Proteins in human abdominal drain fluid on day 1 after pancreatic surgery without leakage (rows 1–282 of 1694)

During pancreatic surgery, abdominal drains are placed next to the resection and anastomoses, and the fluid they collect is sampled after the operation. This fluid comes from patients who did not develop an anastomotic leak, meaning pancreatic juice or bowel content did not escape from a surgical join. It was collected on the first postoperative day.

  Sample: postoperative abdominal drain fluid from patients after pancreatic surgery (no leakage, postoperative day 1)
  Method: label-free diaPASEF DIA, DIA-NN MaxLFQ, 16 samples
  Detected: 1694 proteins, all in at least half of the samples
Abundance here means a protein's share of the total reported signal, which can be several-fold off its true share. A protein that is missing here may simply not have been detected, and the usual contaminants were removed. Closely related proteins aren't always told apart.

  Albumin (ALB) — 5.4%
  Hemoglobin subunit alpha (HBA1) — 3.9%
  Hemoglobin subunit beta (HBB) — 3.9%
  Immunoglobulin heavy constant gamma 1 (IGHG1) — 3.8%
  Serotransferrin (TF) — 2.6%
  Haptoglobin (HP) — 2.5%
  Alpha-1-antitrypsin (SERPINA1) — 2.4%
  Immunoglobulin heavy constant gamma 2 (IGHG2) — 2%
  Hemopexin (HPX) — 1.9%
  Immunoglobulin kappa variable 3D-11 (IGKV3D-11/IGKV3-11) — 1.8%
  Complement C3 (C3) — 1.7%
  Immunoglobulin kappa constant (IGKC) — 1.6%
  Immunoglobulin heavy constant alpha 1 (IGHA1) — 1.5%
  Alpha-2-macroglobulin (A2M) — 1.5%
  Alpha-1-antichymotrypsin (SERPINA3) — 1.5%
  Plasma protease C1 inhibitor (SERPING1) — 1.4%
  Neutrophil defensin 3 (DEFA3/DEFA1) — 1.3%
  Kininogen-1 (KNG1) — 1.2%
  Immunoglobulin kappa variable 2D-29 (IGKV2D-29/IGKV2-29/IGKV2-30/…) — 1.2%
  Histone H4 (H4C1) — 1.1%
  Vitamin D-binding protein (GC) — 1.1%
  Immunoglobulin kappa variable 3D-20 (IGKV3D-20/IGKV3-20) — 1.1%
  Fibrinogen alpha chain (FGA) — 1%
  Alpha-2-HS-glycoprotein (AHSG) — 1%
  Immunoglobulin lambda constant 3 (IGLC3/IGLC2) — 1%
  Immunoglobulin heavy constant mu (IGHM) — 0.95%
  Complement C4-B (C4B/C4A) — 0.93%
  Histidine-rich glycoprotein (HRG) — 0.85%
  Inter-alpha-trypsin inhibitor heavy chain H4 (ITIH4) — 0.83%
  Ceruloplasmin (CP) — 0.83%
  Hemoglobin subunit delta (HBD) — 0.82%
  Apolipoprotein A-I (APOA1) — 0.82%
  Protein S100-A8 (S100A8) — 0.78%
  Alpha-1B-glycoprotein (A1BG) — 0.77%
  Immunoglobulin heavy constant gamma 4 (IGHG4) — 0.77%
  Fibrinogen gamma chain (FGG) — 0.76%
  Fibrinogen beta chain (FGB) — 0.73%
  Immunoglobulin kappa variable 4-1 (IGKV4-1) — 0.7%
  Histone H2A type 1 (H2AC11/H2AC7/H2AC20/…) — 0.69%
  Retinol-binding protein 4 (RBP4) — 0.69%
  Antithrombin-III (SERPINC1) — 0.67%
  Protein S100-A9 (S100A9) — 0.67%
  Immunoglobulin heavy variable 3-7 (IGHV3-7) — 0.65%
  Complement factor B (CFB) — 0.64%
  Beta-2-glycoprotein 1 (APOH) — 0.63%
  Immunoglobulin heavy constant gamma 3 (IGHG3) — 0.6%
  Apolipoprotein B-100 (APOB) — 0.55%
  Apolipoprotein C-I (APOC1) — 0.55%
  Alpha-1-acid glycoprotein 1 (ORM1) — 0.54%
  Vitronectin (VTN) — 0.51%
  Histone H2B type 1-K (H2BC12/H2BC12L/H2BC5/…) — 0.49%
  Immunoglobulin lambda variable 1-47 (IGLV1-47) — 0.47%
  Zinc-alpha-2-glycoprotein (AZGP1) — 0.44%
  Gelsolin (GSN) — 0.43%
  C4b-binding protein alpha chain (C4BPA) — 0.42%
  Clusterin (CLU) — 0.42%
  Apolipoprotein E (APOE) — 0.41%
  Actin, alpha skeletal muscle (ACTA1/ACTG2/ACTB/…) — 0.4%
  Actin, cytoplasmic 1 (ACTB/ACTG1) — 0.4%
  Inter-alpha-trypsin inhibitor heavy chain H2 (ITIH2) — 0.39%
  Complement C1q subcomponent subunit C (C1QC) — 0.39%
  Complement factor H (CFH) — 0.38%
  Complement component C9 (C9) — 0.36%
  Protein AMBP (AMBP) — 0.35%
  Serum amyloid A-4 protein (SAA4) — 0.34%
  Cathelicidin antimicrobial peptide (CAMP) — 0.34%
  Carbonic anhydrase 1 (CA1) — 0.34%
  Heparin cofactor 2 (SERPIND1) — 0.33%
  Serum amyloid A-2 protein (SAA2/SAA1) — 0.32%
  Neutrophil elastase (ELANE) — 0.32%
  Angiotensinogen (AGT) — 0.32%
  Immunoglobulin kappa variable 1-5 (IGKV1-5) — 0.31%
  Serum paraoxonase/arylesterase 1 (PON1) — 0.29%
  Plasminogen (PLG) — 0.29%
  Transthyretin (TTR) — 0.29%
  Afamin (AFM) — 0.29%
  Inter-alpha-trypsin inhibitor heavy chain H1 (ITIH1) — 0.28%
  Histone H3-7 (H3-7/H3C1/H3-3A/…) — 0.27%
  Lactotransferrin (LTF) — 0.27%
  Immunoglobulin heavy variable 3-49 (IGHV3-49) — 0.25%
  Prothrombin (F2) — 0.24%
  Complement C5 (C5) — 0.24%
  Complement C4-A (C4A) — 0.24%
  Glyceraldehyde-3-phosphate dehydrogenase (GAPDH) — 0.24%
  Alpha-2-antiplasmin (SERPINF2) — 0.24%
  Complement C1q subcomponent subunit B (C1QB) — 0.23%
  Immunoglobulin heavy constant alpha 2 (IGHA2) — 0.23%
  Alpha-1-acid glycoprotein 2 (ORM2) — 0.23%
  Serum amyloid P-component (APCS) — 0.22%
  Lumican (LUM) — 0.22%
  Myeloperoxidase (MPO) — 0.22%
  Myeloblastin (PRTN3) — 0.22%
  Fibronectin (FN1) — 0.22%
  Immunoglobulin kappa variable 2-24 (IGKV2-24/IGKV2D-24) — 0.21%
  Apolipoprotein C-III (APOC3) — 0.19%
  Immunoglobulin lambda variable 1-51 (IGLV1-51) — 0.19%
  Profilin-1 (PFN1) — 0.19%
  Peroxiredoxin-2 (PRDX2) — 0.19%
  Pigment epithelium-derived factor (SERPINF1) — 0.19%
  Neutrophil gelatinase-associated lipocalin (LCN2) — 0.18%
  Beta-actin-like protein 2 (ACTBL2/ACTA1/ACTG2/…) — 0.18%
  Complement C2 (C2) — 0.17%
  Cathepsin G (CTSG) — 0.17%
  Complement component C8 gamma chain (C8G) — 0.16%
  Corticosteroid-binding globulin (SERPINA6) — 0.16%
  Immunoglobulin J chain (JCHAIN) — 0.16%
  Apolipoprotein A-II (APOA2) — 0.15%
  P01966 SWISS-PROT:P01966 (Bos taurus) Hemoglobin subunit alpha (Y-FGCZCont00347) — 0.15%
  Band 3 anion transport protein (SLC4A1) — 0.15%
  Immunoglobulin heavy variable 4-34 (IGHV4-34/IGHV4-38-2/IGHV4-39/…) — 0.15%
  C-reactive protein (CRP) — 0.14%
  Immunoglobulin heavy variable 3/OR16-12 (non-functional) (IGHV3OR16-12) — 0.14%
  Immunoglobulin kappa variable 2-28 (IGKV2-28/IGKV2D-28) — 0.13%
  Apolipoprotein A-IV (APOA4) — 0.13%
  zz_FGCZCont0020_P02770_ALBU_RAT blastpHomologue_0.0 (Y-FGCZCont00021) — 0.13%
  Kallistatin (SERPINA4) — 0.12%
  N-acetylmuramoyl-L-alanine amidase (PGLYRP2) — 0.12%
  Carbonic anhydrase 2 (CA2) — 0.12%
  Complement C1r subcomponent (C1R) — 0.12%
  Fetuin-B (FETUB) — 0.12%
  CD5 antigen-like (CD5L) — 0.12%
  Immunoglobulin kappa variable 1D-33 (IGKV1D-33/IGKV1-33) — 0.11%
  Leucine-rich alpha-2-glycoprotein (LRG1) — 0.11%
  Apolipoprotein D (APOD) — 0.11%
  Complement component C7 (C7) — 0.11%
  Complement C1q subcomponent subunit A (C1QA) — 0.098%
  Coagulation factor XII (F12) — 0.097%
  Catalase (CAT) — 0.093%
  Plastin-2 (LCP1) — 0.092%
  Apolipoprotein L1 (APOL1) — 0.091%
  Immunoglobulin kappa variable 1-17 (IGKV1-17) — 0.09%
  Lipopolysaccharide-binding protein (LBP) — 0.089%
  Complement component C8 beta chain (C8B) — 0.089%
  Monocyte differentiation antigen CD14 (CD14) — 0.088%
  Complement component C8 alpha chain (C8A) — 0.087%
  Serum paraoxonase/lactonase 3 (PON3) — 0.087%
  Complement factor I (CFI) — 0.086%
  Immunoglobulin heavy variable 5-51 (IGHV5-51) — 0.086%
  Inter-alpha-trypsin inhibitor heavy chain H3 (ITIH3) — 0.085%
  L-lactate dehydrogenase B chain (LDHB) — 0.083%
  Plasma kallikrein (KLKB1) — 0.083%
  Carboxypeptidase N subunit 2 (CPN2) — 0.082%
  Insulin-like growth factor-binding protein complex acid labile subunit (IGFALS) — 0.08%
  Immunoglobulin lambda variable 3-19 (IGLV3-19) — 0.08%
  zz_FGCZCont0112_P02769_ALBU_BOVIN blastpHomologue_0.0 (Y-FGCZCont00113) — 0.08%
  Complement component C6 (C6) — 0.079%
  Thyroxine-binding globulin (SERPINA7) — 0.079%
  Immunoglobulin heavy variable 2-70D (IGHV2-70D) — 0.078%
  Peroxiredoxin-6 (PRDX6) — 0.078%
  Coagulation factor IX (F9) — 0.073%
  Serum amyloid A-1 protein (SAA1) — 0.073%
  Immunoglobulin heavy variable 3-74 (IGHV3-74) — 0.072%
  Immunoglobulin lambda variable 9-49 (IGLV9-49) — 0.072%
  Coronin-1A (CORO1A) — 0.071%
  Glutathione peroxidase 3 (GPX3) — 0.071%
  Complement C1s subcomponent (C1S) — 0.07%
  Leukocyte elastase inhibitor (SERPINB1) — 0.07%
  Polyubiquitin-B (UBB/UBC/RPS27A/…) — 0.069%
  Immunoglobulin heavy variable 3-64D (IGHV3-64D) — 0.069%
  Azurocidin (AZU1) — 0.067%
  L-lactate dehydrogenase A chain (LDHA) — 0.067%
  Immunoglobulin heavy variable 4-28 (IGHV4-28) — 0.067%
  von Willebrand factor (VWF) — 0.065%
  Glutathione S-transferase omega-1 (GSTO1) — 0.064%
  Complement factor D (CFD) — 0.061%
  Ig-like domain-containing protein (A0A0G2JRQ6) — 0.061%
  Hemoglobin subunit gamma-1 (HBG1/HBG2) — 0.061%
  Immunoglobulin lambda variable 6-57 (IGLV6-57) — 0.06%
  Alpha-enolase (ENO1) — 0.059%
  Ficolin-3 (FCN3) — 0.058%
  Vitamin K-dependent protein S (PROS1) — 0.058%
  Transketolase (TKT) — 0.056%
  Immunoglobulin heavy variable 6-1 (IGHV6-1) — 0.056%
  Immunoglobulin heavy constant delta (IGHD) — 0.056%
  Lysozyme C (LYZ) — 0.055%
  Phospholipid transfer protein (PLTP) — 0.055%
  Annexin A1 (ANXA1) — 0.054%
  Immunoglobulin kappa variable 3-20 (IGKV3-20) — 0.054%
  Haptoglobin-related protein (HPR) — 0.054%
  Fructose-bisphosphate aldolase A (ALDOA) — 0.054%
  Glucose-6-phosphate isomerase (GPI) — 0.053%
  Histone H2B type 3-B (H2BC26) — 0.052%
  Cystatin-C (CST3) — 0.051%
  Protein S100-A12 (S100A12) — 0.05%
  Immunoglobulin heavy variable 3-33 (IGHV3-33/IGHV3-30/IGHV3-30-5) — 0.049%
  Selenoprotein P (SELENOP) — 0.049%
  Immunoglobulin kappa variable 3D-15 (IGKV3D-15/IGKV3-15) — 0.049%
  Immunoglobulin heavy variable 2-5 (IGHV2-5) — 0.049%
  Annexin A3 (ANXA3) — 0.049%
  Immunoglobulin heavy variable 1-18 (IGHV1-18) — 0.049%
  Carboxypeptidase B2 (CPB2) — 0.048%
  6-phosphogluconate dehydrogenase, decarboxylating (PGD) — 0.047%
  Flavin reductase (NADPH) (BLVRB) — 0.046%
  Matrix metalloproteinase-9 (MMP9) — 0.045%
  Methanethiol oxidase (SELENBP1) — 0.045%
  Factor VII-activating protease (HABP2) — 0.045%
  Immunoglobulin lambda variable 2-18 (IGLV2-18) — 0.044%
  Histone H2A type 2-B (H2AC21/H2AC1) — 0.044%
  Immunoglobulin lambda variable 7-46 (IGLV7-46/IGLV7-43) — 0.044%
  Pyruvate kinase PKM (PKM) — 0.044%
  Tubulin alpha-4A chain (TUBA4A/TUBA1C/TUBA1A) — 0.044%
  14-3-3 protein zeta/delta (YWHAZ) — 0.043%
  Immunoglobulin kappa variable 1-39 (IGKV1-39/IGKV1D-39) — 0.043%
  Myoglobin (MB) — 0.042%
  Myeloid cell nuclear differentiation antigen (MNDA) — 0.042%
  Fructose-bisphosphate aldolase C (ALDOC) — 0.042%
  Protein Z-dependent protease inhibitor (SERPINA10) — 0.041%
  Attractin (ATRN) — 0.04%
  Peptidyl-prolyl cis-trans isomerase A (PPIA) — 0.04%
  Triosephosphate isomerase (TPI1) — 0.04%
  Probable non-functional immunoglobulin heavy variable 3-35 (IGHV3-35) — 0.038%
  WD repeat-containing protein 1 (WDR1) — 0.038%
  Complement C1r subcomponent-like protein (C1RL) — 0.037%
  Glucose-6-phosphate 1-dehydrogenase (G6PD) — 0.037%
  Transforming growth factor-beta-induced protein ig-h3 (TGFBI) — 0.037%
  Spectrin beta chain, erythrocytic (SPTB) — 0.037%
  Phosphoglycerate kinase 1 (PGK1) — 0.036%
  Apolipoprotein(a) (LPA) — 0.036%
  Hemoglobin subunit gamma-2 (HBG2) — 0.035%
  Filamin-A (FLNA) — 0.035%
  Metalloproteinase inhibitor 1 (TIMP1) — 0.035%
  Probable non-functional immunoglobulin heavy variable 3-38 (IGHV3-38) — 0.034%
  Hsc70-interacting protein (ST13) — 0.034%
  Immunoglobulin lambda-like polypeptide 1 (IGLL1) — 0.033%
  Extracellular matrix protein 1 (ECM1) — 0.033%
  Prostaglandin-H2 D-isomerase (PTGDS) — 0.033%
  Purine nucleoside phosphorylase (PNP) — 0.032%
  Immunoglobulin lambda variable 3-9 (IGLV3-9) — 0.032%
  Myosin-9 (MYH9) — 0.032%
  Bactericidal permeability-increasing protein (BPI) — 0.031%
  Adiponectin (ADIPOQ) — 0.031%
  Vinculin (VCL) — 0.031%
  Immunoglobulin kappa variable 1-8 (IGKV1-8/IGKV1-9) — 0.031%
  Autotaxin (ENPP2) — 0.03%
  Phosphatidylinositol-glycan-specific phospholipase D (GPLD1) — 0.03%
  Protein S100-A11 (S100A11) — 0.03%
  Heat shock 70 kDa protein 1A (HSPA1A/HSPA1B) — 0.029%
  Coagulation factor XIII B chain (F13B) — 0.029%
  Beta-2-microglobulin (B2M) — 0.029%
  Fatty acid-binding protein, adipocyte (FABP4) — 0.029%
  SH3 domain-binding glutamic acid-rich-like protein 3 (SH3BGRL3) — 0.029%
  Solute carrier family 2, facilitated glucose transporter member 1 (SLC2A1) — 0.029%
  Hepatocyte growth factor-like protein (MST1/MST1L) — 0.029%
  Immunoglobulin lambda variable 1-36 (IGLV1-36) — 0.029%
  Immunoglobulin lambda variable 8-61 (IGLV8-61) — 0.029%
  Adenylyl cyclase-associated protein 1 (CAP1) — 0.029%
  Ankyrin-1 (ANK1) — 0.029%
  Glutathione S-transferase P (GSTP1) — 0.028%
  Creatine kinase M-type (CKM) — 0.028%
  Malate dehydrogenase, cytoplasmic (MDH1) — 0.027%
  Tetranectin (CLEC3B) — 0.027%
  Carbonic anhydrase 3 (CA3) — 0.027%
  P02070 SWISS-PROT:P02070 (Bos taurus) Hemoglobin subunit beta (Y-FGCZCont00362) — 0.027%
  Transaldolase (TALDO1) — 0.027%
  Plasma serine protease inhibitor (SERPINA5) — 0.026%
  Complement factor H-related protein 2 (CFHR2) — 0.026%
  Annexin A6 (ANXA6) — 0.026%
  Stomatin (STOM) — 0.026%
  Cofilin-1 (CFL1) — 0.026%
  Immunoglobulin heavy variable 1-2 (IGHV1-2) — 0.026%
  Immunoglobulin lambda variable 1-40 (IGLV1-40) — 0.026%
  Chitinase-3-like protein 1 (CHI3L1) — 0.025%
  All-trans-retinol dehydrogenase [NAD(+)] ADH1B (ADH1B/ADH1C/ADH1A) — 0.025%
  Immunoglobulin heavy variable 3-13 (IGHV3-13) — 0.025%
  Immunoglobulin heavy variable 3-9 (IGHV3-9/IGHV3-43D) — 0.025%
  Rho GDP-dissociation inhibitor 1 (ARHGDIA) — 0.025%
  Immunoglobulin kappa variable 1-16 (IGKV1-16) — 0.025%
  Proteoglycan 4 (PRG4) — 0.025%
  Protein S100-A6 (S100A6) — 0.024%
  Chloride intracellular channel protein 1 (CLIC1) — 0.024%
  Sulfhydryl oxidase 1 (QSOX1) — 0.024%
  C4b-binding protein beta chain (C4BPB) — 0.024%
  ADP-ribosylation factor 4 (ARF4/ARF5/ARF1/…) — 0.024%
  Moesin (MSN) — 0.024%
  Heterogeneous nuclear ribonucleoproteins A2/B1 (HNRNPA2B1) — 0.023%
  Carboxypeptidase N catalytic chain (CPN1) — 0.023%
  Fibulin-1 (FBLN1) — 0.023%
  Transgelin (TAGLN) — 0.023%
  Immunoglobulin heavy variable 2-26 (IGHV2-26) — 0.023%
  Protein 4.2 (EPB42) — 0.022%
  Apolipoprotein C-IV (APOC4) — 0.022%
  Complement factor H-related protein 1 (CFHR1) — 0.022%

The most abundant proteins are plasma proteins such as albumin, immunoglobulins, transferrin, haptoglobin and protease inhibitors, together with haemoglobin chains, so early drain fluid is largely an exudate of blood plasma with some blood. Neutrophil defensins and S100A8/S100A9 point to neutrophils in the fluid.